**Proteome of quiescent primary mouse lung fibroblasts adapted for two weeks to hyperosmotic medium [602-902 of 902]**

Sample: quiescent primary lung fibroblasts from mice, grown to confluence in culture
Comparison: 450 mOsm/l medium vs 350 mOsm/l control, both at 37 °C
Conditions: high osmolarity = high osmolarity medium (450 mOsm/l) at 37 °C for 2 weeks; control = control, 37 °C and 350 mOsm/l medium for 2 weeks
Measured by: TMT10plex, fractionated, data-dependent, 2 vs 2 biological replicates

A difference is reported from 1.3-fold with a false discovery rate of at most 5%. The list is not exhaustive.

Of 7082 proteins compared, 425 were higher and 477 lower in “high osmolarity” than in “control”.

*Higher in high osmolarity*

| symbol | protein | fold change | consistent replicates | q |
| --- | --- | --- | --- | --- |
| Fau | Ubiquitin-like FUBI-ribosomal protein eS30 fusion protein | 1.4x | 2/2 | 0.004 |
| Dpysl5 | Dihydropyrimidinase-related protein 5 | 1.4x | 2/2 | 0.0007 |
| Ahcyl2 | Putative adenosylhomocysteinase 3 | 1.4x | 2/2 | 0.004 |
| Dbi | Acyl-CoA-binding protein | 1.4x | 2/2 | 0.003 |
| Ccnt1 | Cyclin-T1 | 1.4x | 2/2 | 0.002 |
| Amdhd1 | Probable imidazolonepropionase | 1.4x | 2/2 | 0.006 |
| Psmd5 | 26S proteasome non-ATPase regulatory subunit 5 | 1.4x | 2/2 | 0.0006 |
| Dlg3 | Disks large homolog 3 | 1.4x | 2/2 | 0.0008 |
| Gng12 | Guanine nucleotide-binding protein G(I)/G(S)/G(O) subunit gamma-12 | 1.4x | 2/2 | 0.007 |
| Zfp36l2 | mRNA decay activator protein ZFP36L2 | 1.4x | 2/2 | 0.0009 |
| Rragc | Ras-related GTP-binding protein C | 1.4x | 2/2 | 0.003 |
| Marchf7 | E3 ubiquitin-protein ligase MARCHF7 | 1.4x | 2/2 | 0.04 |
| Cep170 | Centrosomal protein of 170 kDa | 1.3x | 2/2 | 0.0006 |
| Nsdhl | Sterol-4-alpha-carboxylate 3-dehydrogenase, decarboxylating | 1.3x | 2/2 | 0.02 |
| Tle1 | Transducin-like enhancer protein 1 | 1.3x | 2/2 | 0.002 |
| Cgn | Cingulin | 1.3x | 2/2 | 0.002 |
| Ccdc146 | Coiled-coil domain-containing protein 146 | 1.3x | 2/2 | 0.02 |
| Gpx8 | Probable glutathione peroxidase 8 | 1.3x | 2/2 | 0.0007 |
| Borcs6 | BLOC-1-related complex subunit 6 | 1.3x | 2/2 | 0.006 |
| Dpp9 | Dipeptidyl peptidase 9 | 1.3x | 2/2 | 0.0009 |
| Wdsub1 | WD repeat, SAM and U-box domain-containing protein 1 | 1.3x | 2/2 | 0.03 |
| Ahnak2 | AHNAK nucleoprotein 2 | 1.3x | 2/2 | 0.0008 |
| Tor1aip2 | Torsin-1A-interacting protein 2 | 1.3x | 2/2 | 0.001 |
| Pvr | Cd155 | 1.3x | 2/2 | 0.001 |
| Gas2 | Growth arrest-specific protein 2 | 1.3x | 2/2 | 0.03 |
| Cdh2 | Cadherin-2 | 1.3x | 2/2 | 0.002 |
| Ggct | Gamma-glutamylcyclotransferase | 1.3x | 2/2 | 0.0009 |
| Gstm2 | Glutathione S-transferase Mu 2 | 1.3x | 2/2 | 0.01 |
| Pip4p2 | Type 2 phosphatidylinositol 4,5-bisphosphate 4-phosphatase | 1.3x | 2/2 | 0.004 |
| Igfbp7 | Insulin-like growth factor-binding protein 7 | 1.3x | 2/2 | 0.0007 |
| Stk4 | Serine/threonine-protein kinase 4 | 1.3x | 2/2 | 0.0007 |
| Smad5 | Mothers against decapentaplegic homolog 5 | 1.3x | 2/2 | 0.006 |
| Cbr1 | Carbonyl reductase [NADPH] 1 | 1.3x | 2/2 | 0.001 |
| Dclk1 | Dclk1 protein | 1.3x | 2/2 | 0.004 |
| Ddah2 | Putative hydrolase DDAH2 | 1.3x | 2/2 | 0.0008 |
| Aldoa | Fructose-bisphosphate aldolase | 1.3x | 2/2 | 0.0008 |
| Gstm1 | Glutathione S-transferase Mu 1 | 1.3x | 2/2 | 0.02 |
| Nudcd1 | NudC domain-containing protein 1 | 1.3x | 2/2 | 0.0008 |
| Lsm14b | Protein LSM14 homolog B | 1.3x | 2/2 | 0.007 |
| Pkm | Pyruvate kinase PKM | 1.3x | 2/2 | 0.002 |
| Pgp | Glycerol-3-phosphate phosphatase | 1.3x | 2/2 | 0.0008 |
| Srgap3 | SLIT-ROBO Rho GTPase-activating protein 3 | 1.3x | 2/2 | 0.001 |
| Snap47 | Synaptosomal-associated protein 47 | 1.3x | 2/2 | 0.001 |
| Galk2 | N-acetylgalactosamine kinase | 1.3x | 2/2 | 0.008 |
| Hmgcs1 | Hydroxymethylglutaryl-CoA synthase, cytoplasmic | 1.3x | 2/2 | 0.005 |
| Manba | Beta-mannosidase | 1.3x | 2/2 | 0.0008 |
| Fbxo2 | F-box only protein 2 | 1.3x | 2/2 | 0.006 |
| Rangap1 | Ran GTPase-activating protein 1 | 1.3x | 2/2 | 0.0009 |
| Sec61a2 | Protein transport protein Sec61 subunit alpha isoform 2 | 1.3x | 2/2 | 0.003 |
| Vps13c | Intermembrane lipid transfer protein VPS13C | 1.3x | 2/2 | 0.0008 |
| Khdc4 | KH homology domain-containing protein 4 | 1.3x | 2/2 | 0.001 |
| Gdpd1 | Lysophospholipase D GDPD1 | 1.3x | 2/2 | 0.001 |
| Gpi | Glucose-6-phosphate isomerase | 1.3x | 2/2 | 0.001 |
| Npepps | Puromycin-sensitive aminopeptidase | 1.3x | 2/2 | 0.001 |
| Pfkl | ATP-dependent 6-phosphofructokinase, liver type | 1.3x | 2/2 | 0.001 |
| Tmem201 | Transmembrane protein 201 | 1.3x | 2/2 | 0.005 |
| Efhd2 | EF-hand domain-containing protein D2 | 1.3x | 2/2 | 0.0009 |
| Ctbs | Di-N-acetylchitobiase | 1.3x | 2/2 | 0.001 |
| Hspa12a | Heat shock 70 kDa protein 12A | 1.3x | 2/2 | 0.0008 |
| Pgk1 | Phosphoglycerate kinase 1 | 1.3x | 2/2 | 0.001 |
| Ube2d3 | Ubiquitin-conjugating enzyme E2 D3 | 1.3x | 2/2 | 0.003 |
| Myl6b | Myosin light chain 6B | 1.3x | 2/2 | 0.002 |
| Rps6ka5 | Ribosomal protein S6 kinase alpha-5 | 1.3x | 2/2 | 0.007 |
| Asl | Argininosuccinate lyase | 1.3x | 2/2 | 0.001 |
| Flrt3 | Leucine-rich repeat transmembrane protein FLRT3 | 1.3x | 2/2 | 0.008 |
| Bsg | Basigin | 1.3x | 2/2 | 0.004 |
| Gabarapl1 | Gamma-aminobutyric acid receptor-associated protein-like 1 | 1.3x | 2/2 | 0.002 |
| Copg1 | Coatomer subunit gamma-1 | 1.3x | 2/2 | 0.0008 |
| Oplah | 5-oxoprolinase | 1.3x | 2/2 | 0.002 |
| Pcyt2 | Ethanolamine-phosphate cytidylyltransferase | 1.3x | 2/2 | 0.003 |
| Phf1 | PHD finger protein 1 | 1.3x | 2/2 | 0.001 |
| Ccdc127 | Coiled-coil domain-containing protein 127 | 1.3x | 2/2 | 0.002 |
| Slx4 | Structure-specific endonuclease subunit SLX4 | 1.3x | 2/2 | 0.02 |
| Rprd1a | Regulation of nuclear pre-mRNA domain-containing protein 1A | 1.3x | 2/2 | 0.003 |
| Ppp1cb | Serine/threonine-protein phosphatase PP1-beta catalytic subunit | 1.3x | 2/2 | 0.0009 |
| Gmpr | GMP reductase 1 | 1.3x | 2/2 | 0.001 |
| Csnk1e | Casein kinase I isoform epsilon | 1.3x | 2/2 | 0.0009 |
| Eno2 | Gamma-enolase | 1.3x | 2/2 | 0.002 |
| Taldo1 | Transaldolase | 1.3x | 2/2 | 0.001 |
| L3hypdh | Trans-L-3-hydroxyproline dehydratase | 1.3x | 2/2 | 0.002 |
| Fuca2 | Plasma alpha-L-fucosidase | 1.3x | 2/2 | 0.002 |
| Rit1 | GTP-binding protein Rit1 | 1.3x | 2/2 | 0.005 |
| Slc7a2 | Cationic amino acid transporter 2 | 1.3x | 2/2 | 0.02 |
| Rhoc | Rho-related GTP-binding protein RhoC | 1.3x | 2/2 | 0.001 |
| Scrn1 | Secernin-1 | 1.3x | 2/2 | 0.001 |
| Smpdl3b | Acid sphingomyelinase-like phosphodiesterase 3b | 1.3x | 2/2 | 0.003 |
| Rnd1 | Rho-related GTP-binding protein Rho6 | 1.3x | 2/2 | 0.01 |
| Acot13 | Acyl-coenzyme A thioesterase 13 | 1.3x | 2/2 | 0.001 |
| Acss2 | Acetyl-coenzyme A synthetase, cytoplasmic | 1.3x | 2/2 | 0.01 |
| Nfat5 | Nuclear factor of activated T-cells 5 | 1.3x | 2/2 | 0.003 |
| Syngr1 | Synaptogyrin-1 | 1.3x | 2/2 | 0.009 |
| Apbb1ip | Amyloid beta A4 precursor protein-binding family B member 1-interacting protein | 1.3x | 2/2 | 0.005 |
| Hbp1 | HMG box-containing protein 1 | 1.3x | 2/2 | 0.02 |
| 1700025G04Rik | Uncharacterized protein C1orf21 homolog | 1.3x | 2/2 | 0.02 |
| Tlnrd1 | Talin rod domain-containing protein 1 | 1.3x | 2/2 | 0.005 |
| Rufy1 | RUN and FYVE domain-containing protein 1 | 1.3x | 2/2 | 0.001 |
| Macroh2a1 | Core histone macro-H2A.1 | 1.3x | 2/2 | 0.03 |
| Jund | Transcription factor JunD | 1.3x | 2/2 | 0.002 |
| Epdr1 | Mammalian ependymin-related protein 1 | 1.3x | 2/2 | 0.003 |
| Sod1 | Superoxide dismutase [Cu-Zn] | 1.3x | 2/2 | 0.003 |
| Xylb | Xylulose kinase | 1.3x | 2/2 | 0.04 |
| Tmub2 | Transmembrane and ubiquitin-like domain-containing protein 2 | 1.3x | 2/2 | 0.03 |
| Fxyd5 | FXYD domain-containing ion transport regulator 5 | 1.3x | 2/2 | 0.002 |
| Eif4a2 | Eukaryotic initiation factor 4A-II | 1.3x | 2/2 | 0.001 |
| Maoa | Amine oxidase [flavin-containing] A | 1.3x | 2/2 | 0.002 |
| Slc7a6os | Probable RNA polymerase II nuclear localization protein SLC7A6OS | 1.3x | 2/2 | 0.005 |
| Ufsp1 | Ufm1-specific protease 1 | 1.3x | 2/2 | 0.009 |
| Mapre2 | Microtubule-associated protein RP/EB family member 2 | 1.3x | 2/2 | 0.001 |
| Smim14 | Small integral membrane protein 14 | 1.3x | 2/2 | 0.04 |
| Cyb5a | Cytochrome b5 | 1.3x | 2/2 | 0.001 |
| Arsa | Arylsulfatase A | 1.3x | 2/2 | 0.001 |
| Fbxl20 | F-box/LRR-repeat protein 20 | 1.3x | 2/2 | 0.004 |
| Pbld2 | Phenazine biosynthesis-like domain-containing protein 2 | 1.3x | 2/2 | 0.02 |
| Rrm1 | Ribonucleoside-diphosphate reductase large subunit | 1.3x | 2/2 | 0.001 |
| Serpinb2 | Plasminogen activator inhibitor 2, macrophage | 1.3x | 2/2 | 0.04 |
| Ppp1cc | Serine/threonine-protein phosphatase PP1-gamma catalytic subunit | 1.3x | 2/2 | 0.005 |
| Echdc1 | Ethylmalonyl-CoA decarboxylase | 1.3x | 2/2 | 0.001 |
| Mast4 | Microtubule-associated serine/threonine-protein kinase 4 | 1.3x | 2/2 | 0.001 |
| Pou2f1 | POU domain, class 2, transcription factor 1 | 1.3x | 2/2 | 0.01 |
| Limd1 | LIM domain-containing protein 1 | 1.3x | 2/2 | 0.001 |
| Tlcd2 | TLC domain-containing protein 2 | 1.3x | 2/2 | 0.002 |
| Pdxk | Pyridoxal kinase | 1.3x | 2/2 | 0.002 |
| Copb1 | Coatomer subunit beta | 1.3x | 2/2 | 0.001 |
| Mvd | Diphosphomevalonate decarboxylase | 1.3x | 2/2 | 0.002 |
| Map2k6 | Dual specificity mitogen-activated protein kinase kinase 6 | 1.3x | 2/2 | 0.01 |

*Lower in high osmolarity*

| gene | protein | fold change | consistent replicates | q |
| --- | --- | --- | --- | --- |
| Bysl | Bystin | 1.4x | 2/2 | 0.0009 |
| Sap30l | Histone deacetylase complex subunit SAP30L | 1.4x | 2/2 | 0.01 |
| Pecr | Peroxisomal trans-2-enoyl-CoA reductase | 1.4x | 2/2 | 0.0006 |
| Unc5b | Netrin receptor UNC5B | 1.4x | 2/2 | 0.001 |
| Ngdn | Neuroguidin | 1.4x | 2/2 | 0.009 |
| Cyb5r1 | NADH-cytochrome b5 reductase 1 | 1.4x | 2/2 | 0.0005 |
| Ddx31 | ATP-dependent DNA helicase DDX31 | 1.4x | 2/2 | 0.003 |
| Ccs | Copper chaperone for superoxide dismutase | 1.4x | 2/2 | 0.006 |
| Pus7 | Pseudouridylate synthase 7 homolog | 1.4x | 2/2 | 0.002 |
| Bmper | BMP-binding endothelial regulator protein | 1.4x | 2/2 | 0.0007 |
| Ctsl | Procathepsin L | 1.4x | 2/2 | 0.002 |
| Dnaja3 | DnaJ homolog subfamily A member 3, mitochondrial | 1.4x | 2/2 | 0.0005 |
| Slc29a1 | Equilibrative nucleoside transporter 1 | 1.4x | 2/2 | 0.002 |
| Ddx10 | Probable ATP-dependent RNA helicase DDX10 | 1.4x | 2/2 | 0.008 |
| Top1 | DNA topoisomerase 1 | 1.4x | 2/2 | 0.0005 |
| Rpl7a | Large ribosomal subunit protein eL8 | 1.4x | 2/2 | 0.01 |
| Ccdc80 | Coiled-coil domain-containing protein 80 | 1.4x | 2/2 | 0.003 |
| Gars1 | Glycine--tRNA ligase | 1.4x | 2/2 | 0.0007 |
| Chid1 | Chitinase domain-containing protein 1 | 1.4x | 2/2 | 0.002 |
| P3h1 | Prolyl 3-hydroxylase 1 | 1.4x | 2/2 | 0.0009 |
| Prmt3 | Protein arginine N-methyltransferase 3 | 1.4x | 2/2 | 0.001 |
| Ltbp1 | Latent-transforming growth factor beta-binding protein 1 | 1.4x | 2/2 | 0.002 |
| Ddx52 | Probable ATP-dependent RNA helicase DDX52 | 1.4x | 2/2 | 0.0009 |
| Cmtm6 | CKLF-like MARVEL transmembrane domain-containing protein 6 | 1.4x | 2/2 | 0.01 |
| Egfr | Epidermal growth factor receptor | 1.4x | 2/2 | 0.0005 |
| Fam118a | Protein FAM118A | 1.4x | 2/2 | 0.002 |
| Rrp15 | RRP15-like protein | 1.4x | 2/2 | 0.02 |
| Tbrg1 | Transforming growth factor beta regulator 1 | 1.4x | 2/2 | 0.003 |
| Serhl | Serine hydrolase-like protein | 1.4x | 2/2 | 0.0006 |
| Rpl6 | Large ribosomal subunit protein eL6 | 1.4x | 2/2 | 0.01 |
| Prpf40b | Pre-mRNA-processing factor 40 homolog B | 1.4x | 2/2 | 0.02 |
| Mrto4 | mRNA turnover protein 4 homolog | 1.4x | 2/2 | 0.002 |
| Tmem176b | Transmembrane protein 176B | 1.4x | 2/2 | 0.007 |
| Rgn | Regucalcin | 1.4x | 2/2 | 0.02 |
| Gas6 | Growth arrest-specific protein 6 | 1.4x | 2/2 | 0.002 |
| Megf6 | Multiple epidermal growth factor-like domains protein 6 | 1.4x | 2/2 | 0.007 |
| Naa20 | N-alpha-acetyltransferase 20 | 1.4x | 2/2 | 0.007 |
| Ctsc | Dipeptidyl peptidase 1 | 1.4x | 2/2 | 0.001 |
| Tbcb | Tubulin-folding cofactor B | 1.4x | 2/2 | 0.006 |
| Znhit6 | Box C/D snoRNA protein 1 | 1.4x | 2/2 | 0.03 |
| Tsr1 | Pre-rRNA-processing protein TSR1 homolog | 1.4x | 2/2 | 0.005 |
| Kif13a | Kinesin-like protein KIF13A | 1.4x | 2/2 | 0.006 |
| Rfc1 | Replication factor C subunit 1 | 1.4x | 2/2 | 0.002 |
| Gns | N-acetylglucosamine-6-sulfatase | 1.4x | 2/2 | 0.001 |
| Nop2 | 28S rRNA (cytosine-C(5))-methyltransferase | 1.4x | 2/2 | 0.001 |
| Dnttip2 | Deoxynucleotidyltransferase terminal-interacting protein 2 | 1.4x | 2/2 | 0.0006 |
| Man2b2 | Epididymis-specific alpha-mannosidase | 1.4x | 2/2 | 0.002 |
| Thbs1 | Thrombospondin-1 | 1.4x | 2/2 | 0.0006 |
| Ubr7 | Putative E3 ubiquitin-protein ligase UBR7 | 1.4x | 2/2 | 0.002 |
| F10 | Coagulation factor X | 1.4x | 2/2 | 0.007 |
| Fubp3 | Far upstream element (FUSE) binding protein 3 | 1.4x | 2/2 | 0.0006 |
| Zdhhc21 | Palmitoyltransferase ZDHHC21 | 1.4x | 2/2 | 0.02 |
| Znf346 | Zinc finger protein 346 | 1.4x | 2/2 | 0.009 |
| Itga6 | Integrin alpha-6 | 1.4x | 2/2 | 0.0006 |
| Hspg2 | Basement membrane-specific heparan sulfate proteoglycan core protein | 1.4x | 2/2 | 0.0007 |
| Smc2 | Structural maintenance of chromosomes protein 2 | 1.4x | 2/2 | 0.002 |
| Cep55 | Centrosomal protein of 55 kDa | 1.4x | 2/2 | 0.005 |
| Itga5 | Integrin alpha-5 | 1.4x | 2/2 | 0.0006 |
| Ugdh | UDP-glucose 6-dehydrogenase | 1.4x | 2/2 | 0.001 |
| Galnt10 | Polypeptide N-acetylgalactosaminyltransferase 10 | 1.4x | 2/2 | 0.01 |
| Raet1d/Raet1b/Raet1a | Retinoic acid early-inducible protein 1-delta | 1.4x | 2/2 | 0.03 |
| Knop1 | Lysine-rich nucleolar protein 1 | 1.4x | 2/2 | 0.006 |
| Colec12 | Collectin-12 | 1.4x | 2/2 | 0.003 |
| H2ax | Histone H2AX | 1.4x | 2/2 | 0.001 |
| Igfbp3 | Insulin-like growth factor-binding protein 3 | 1.4x | 2/2 | 0.002 |
| Ubr3 | E3 ubiquitin-protein ligase UBR3 | 1.4x | 2/2 | 0.002 |
| Pxylp1 | 2-phosphoxylose phosphatase 1 | 1.4x | 2/2 | 0.02 |
| Adamts9 | ADAM metallopeptidase with thrombospondin type 1 motif 9 | 1.4x | 2/2 | 0.02 |
| C1qtnf1 | Complement C1q tumor necrosis factor-related protein 1 | 1.4x | 2/2 | 0.008 |
| Ppp3cc | Serine/threonine-protein phosphatase 2B catalytic subunit gamma isoform | 1.4x | 2/2 | 0.007 |
| Xiap | E3 ubiquitin-protein ligase XIAP | 1.4x | 2/2 | 0.04 |
| Znf512 | Zinc finger protein 512 | 1.4x | 2/2 | 0.009 |
| Fosl1 | Fos-related antigen 1 | 1.4x | 2/2 | 0.001 |
| Inf2 | Inverted formin-2 | 1.4x | 2/2 | 0.0006 |
| Ranbp1 | Ran-specific GTPase-activating protein | 1.3x | 2/2 | 0.0006 |
| Pros1 | Vitamin K-dependent protein S | 1.3x | 2/2 | 0.004 |
| Noc4l | Nucleolar complex protein 4 homolog | 1.3x | 2/2 | 0.001 |
| Cd109 | CD109 antigen | 1.3x | 2/2 | 0.0007 |
| Lama2 | Laminin subunit alpha-2 | 1.3x | 2/2 | 0.001 |
| Fn1 | Fibronectin | 1.3x | 2/2 | 0.003 |
| Tpst1 | Protein-tyrosine sulfotransferase 1 | 1.3x | 2/2 | 0.001 |
| Crot | Peroxisomal carnitine O-octanoyltransferase | 1.3x | 2/2 | 0.0007 |
| Lig3 | DNA ligase 3 | 1.3x | 2/2 | 0.001 |
| Nes | Nestin | 1.3x | 2/2 | 0.0007 |
| Dcaf1 | DDB1- and CUL4-associated factor 1 | 1.3x | 2/2 | 0.001 |
| Rps13 | Small ribosomal subunit protein uS15 | 1.3x | 2/2 | 0.004 |
| Efcab14 | EF-hand calcium-binding domain-containing protein 14 | 1.3x | 2/2 | 0.002 |
| Fstl3 | Follistatin-related protein 3 | 1.3x | 2/2 | 0.01 |
| Pycr1 | Pyrroline-5-carboxylate reductase 1, mitochondrial | 1.3x | 2/2 | 0.0008 |
| Angptl4 | Angiopoietin-related protein 4 | 1.3x | 2/2 | 0.02 |
| Nars1 | Asparagine--tRNA ligase, cytoplasmic | 1.3x | 2/2 | 0.001 |
| Polg | DNA polymerase subunit gamma-1 | 1.3x | 2/2 | 0.02 |
| Gstcd | Glutathione S-transferase C-terminal domain-containing protein | 1.3x | 2/2 | 0.009 |
| Ncam1 | Neural cell adhesion molecule 1 | 1.3x | 2/2 | 0.001 |
| Slirp | SRA stem-loop-interacting RNA-binding protein, mitochondrial | 1.3x | 2/2 | 0.01 |
| Pola2 | DNA polymerase alpha subunit B | 1.3x | 2/2 | 0.02 |
| Trip13 | Pachytene checkpoint protein 2 homolog | 1.3x | 2/2 | 0.003 |
| Mat2b | Methionine adenosyltransferase 2 subunit beta | 1.3x | 2/2 | 0.001 |
| Arl2bp | ADP-ribosylation factor-like protein 2-binding protein | 1.3x | 2/2 | 0.003 |
| Mybbp1a | Myb-binding protein 1A | 1.3x | 2/2 | 0.003 |
| Oxnad1 | Oxidoreductase NAD-binding domain-containing protein 1 | 1.3x | 2/2 | 0.001 |
| Fbxw9 | F-box/WD repeat-containing protein 9 | 1.3x | 2/2 | 0.003 |
| Itga1 | Integrin alpha-1 | 1.3x | 2/2 | 0.002 |
| Rrm2b | Ribonucleoside-diphosphate reductase subunit M2 B | 1.3x | 2/2 | 0.006 |
| Usp48 | Ubiquitin carboxyl-terminal hydrolase 48 | 1.3x | 2/2 | 0.002 |
| Kct2 | Keratinocyte-associated transmembrane protein 2 | 1.3x | 2/2 | 0.005 |
| Nrip2 | Nuclear receptor-interacting protein 2 | 1.3x | 2/2 | 0.01 |
| Plod1 | Procollagen-lysine,2-oxoglutarate 5-dioxygenase 1 | 1.3x | 2/2 | 0.001 |
| Ext1 | Exostosin-1 | 1.3x | 2/2 | 0.003 |
| Mrps7 | Small ribosomal subunit protein uS7m | 1.3x | 2/2 | 0.004 |
| Nol11 | Nucleolar protein 11 | 1.3x | 2/2 | 0.003 |
| Eef2k | Eukaryotic elongation factor 2 kinase | 1.3x | 2/2 | 0.02 |
| Itgb6 | Integrin beta-6 | 1.3x | 2/2 | 0.001 |
| Entpd3 | Ectonucleoside triphosphate diphosphohydrolase 3 | 1.3x | 2/2 | 0.02 |
| Bicd2 | Protein bicaudal D homolog 2 | 1.3x | 2/2 | 0.0008 |
| Nrdc | Nardilysin | 1.3x | 2/2 | 0.001 |
| Parp2 | Poly [ADP-ribose] polymerase 2 | 1.3x | 2/2 | 0.01 |
| Ddx18 | ATP-dependent RNA helicase DDX18 | 1.3x | 2/2 | 0.006 |
| Mt1 | Metallothionein-1 | 1.3x | 2/2 | 0.03 |
| Fkbp8 | Peptidyl-prolyl cis-trans isomerase FKBP8 | 1.3x | 2/2 | 0.001 |
| Adi1 | Acireductone dioxygenase | 1.3x | 2/2 | 0.002 |
| Isca2 | Iron-sulfur cluster assembly 2 homolog, mitochondrial | 1.3x | 2/2 | 0.002 |
| Pdia6 | Protein disulfide-isomerase A6 | 1.3x | 2/2 | 0.001 |
| Rpl7 | Large ribosomal subunit protein uL30 | 1.3x | 2/2 | 0.005 |
| Rbm28 | RNA-binding protein 28 | 1.3x | 2/2 | 0.003 |
| Tgfb1 | Transforming growth factor beta-1 proprotein | 1.3x | 2/2 | 0.003 |
| Hspa13 | Heat shock 70 kDa protein 13 | 1.3x | 2/2 | 0.003 |
| Ptpn21 | Tyrosine-protein phosphatase non-receptor type 21 | 1.3x | 2/2 | 0.03 |
| Htatsf1 | 17S U2 SnRNP complex component HTATSF1 | 1.3x | 2/2 | 0.007 |
| Castor1/Castor2 | Cytosolic arginine sensor for mTORC1 subunit 1 | 1.3x | 2/2 | 0.008 |
| Ltbp3 | Latent-transforming growth factor beta-binding protein 3 | 1.3x | 2/2 | 0.002 |
| Pigb | GPI alpha-1,2-mannosyltransferase 3 | 1.3x | 2/2 | 0.02 |
| Ddx50 | ATP-dependent RNA helicase DDX50 | 1.3x | 2/2 | 0.001 |
| Coa7 | Cytochrome c oxidase assembly factor 7 | 1.3x | 2/2 | 0.002 |
| Naaa | N-acylethanolamine-hydrolyzing acid amidase | 1.3x | 2/2 | 0.002 |
| Il1rap | Interleukin-1 receptor accessory protein | 1.3x | 2/2 | 0.002 |
| Esf1 | ESF1 homolog | 1.3x | 2/2 | 0.002 |
| Pwp2 | Periodic tryptophan protein 2 homolog | 1.3x | 2/2 | 0.001 |
| Gpc4 | Glypican-4 | 1.3x | 2/2 | 0.001 |
| Thumpd3 | tRNA (guanine(6)-N(2))-methyltransferase THUMP3 | 1.3x | 2/2 | 0.002 |
| Kdelr3 | ER lumen protein-retaining receptor 3 | 1.3x | 2/2 | 0.008 |
| Gnl2 | Nucleolar GTP-binding protein 2 | 1.3x | 2/2 | 0.03 |
| Htra1 | Serine protease HTRA1 | 1.3x | 2/2 | 0.001 |
| Stoml2 | Stomatin-like protein 2, mitochondrial | 1.3x | 2/2 | 0.0009 |
| Gne | Bifunctional UDP-N-acetylglucosamine 2-epimerase/N-acetylmannosamine kinase | 1.3x | 2/2 | 0.001 |
| Ssb | Lupus La protein homolog | 1.3x | 2/2 | 0.0009 |
| Dcn | Decorin | 1.3x | 2/2 | 0.01 |
| Ctps1 | CTP synthase 1 | 1.3x | 2/2 | 0.003 |
| Mocs2 | Molybdopterin synthase catalytic subunit | 1.3x | 2/2 | 0.008 |
| Mdc1 | Mediator of DNA damage checkpoint protein 1 | 1.3x | 2/2 | 0.03 |
| Angptl7 | Angiopoietin-related protein 7 | 1.3x | 2/2 | 0.05 |
| Mcm5 | DNA replication licensing factor MCM5 | 1.3x | 2/2 | 0.002 |
| Pak1ip1 | p21-activated protein kinase-interacting protein 1 | 1.3x | 2/2 | 0.002 |
| Wdr75 | WD repeat-containing protein 75 | 1.3x | 2/2 | 0.002 |
| Q544V4 | Vascular cell adhesion protein 1 | 1.3x | 2/2 | 0.002 |
| Mettl1 | tRNA (guanine-N(7)-)-methyltransferase | 1.3x | 2/2 | 0.03 |
| Brd7 | Bromodomain-containing protein 7 | 1.3x | 2/2 | 0.006 |
| Actc1/Acta1 | Actin, alpha cardiac muscle 1 | 1.3x | 2/2 | 0.001 |
| Hexa | Beta-hexosaminidase subunit alpha | 1.3x | 2/2 | 0.001 |
| Cenpc | Centromere protein C | 1.3x | 2/2 | 0.02 |
| Usp28 | Ubiquitin carboxyl-terminal hydrolase 28 | 1.3x | 2/2 | 0.006 |
| Abt1 | Activator of basal transcription 1 | 1.3x | 2/2 | 0.002 |
| Mphosph10 | U3 small nucleolar ribonucleoprotein protein MPP10 | 1.3x | 2/2 | 0.001 |
| Itm2b | Integral membrane protein 2B | 1.3x | 2/2 | 0.002 |
| Mak16 | Protein MAK16 homolog | 1.3x | 2/2 | 0.009 |
| Cpd | Carboxypeptidase D | 1.3x | 2/2 | 0.003 |
| Ak5 | Adenylate kinase isoenzyme 5 | 1.3x | 2/2 | 0.002 |
| Plgrkt | Plasminogen receptor (KT) | 1.3x | 2/2 | 0.001 |
| Plekha3 | Pleckstrin homology domain-containing family A member 3 | 1.3x | 2/2 | 0.004 |
| Med22 | Mediator of RNA polymerase II transcription subunit 22 | 1.3x | 2/2 | 0.003 |
| Ephb2 | Ephrin type-B receptor 2 | 1.3x | 2/2 | 0.001 |
| Riox2 | Ribosomal oxygenase 2 | 1.3x | 2/2 | 0.002 |
| Dpp8 | Dipeptidyl peptidase 8 | 1.3x | 2/2 | 0.002 |
| Gpx7 | Glutathione peroxidase 7 | 1.3x | 2/2 | 0.001 |
| Nacc1 | Nucleus accumbens-associated protein 1 | 1.3x | 2/2 | 0.009 |
| Pacs2 | Phosphofurin acidic cluster sorting protein 2 | 1.3x | 2/2 | 0.02 |